Title: Bacillus subtilis ltaS1, Lipoteichoic acid synthase 1

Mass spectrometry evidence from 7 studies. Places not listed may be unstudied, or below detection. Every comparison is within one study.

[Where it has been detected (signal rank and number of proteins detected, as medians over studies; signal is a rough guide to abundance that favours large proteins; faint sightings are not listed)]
  cultured cells; rank 980 of 1700 (6 studies, 760 to 1300)
  pellicle biofilm; rank 1400 of 2500 (1 study)

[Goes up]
  ymcA deletion vs (p)ppGpp0 parent, late exponential phase [Bacillus subtilis 168 cells grown in LB]: 1.7× (n=4)

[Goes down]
  3% ethanol (60 min) vs untreated [Bacillus subtilis PY79 wild-type cells]: 1.7× (n=3)
  3% ethanol (60 min) vs untreated, in stressosome deletion strain [Bacillus subtilis PY79 cells with clean deletion of rsbRA-rsbS and all other stressosome components]: 3.3× (n=3)
  3% ethanol (60 min) vs untreated, in rsbRA/rsbS stop-codon strain [Bacillus subtilis PY79 cells with stop codons in rsbRA and rsbS and deletion of other stressosome components]: 2.2× (n=3)
  60 min at 54 °C vs before heat shock, ymcA deletion [Bacillus subtilis cultures grown in LB medium at 37 °C]: 1.9× (n=3)
  transition phase vs late exponential phase, ymcA deletion [Bacillus subtilis 168 cells grown in LB]: 2.7× (n=4)
  20 h vs 8 h of biofilm growth [pellicle biofilm of Bacillus subtilis NCIB 3610]: 3.7× (n=3)
  32 h vs 8 h of biofilm growth [pellicle biofilm of Bacillus subtilis NCIB 3610]: 7.7× (n=3)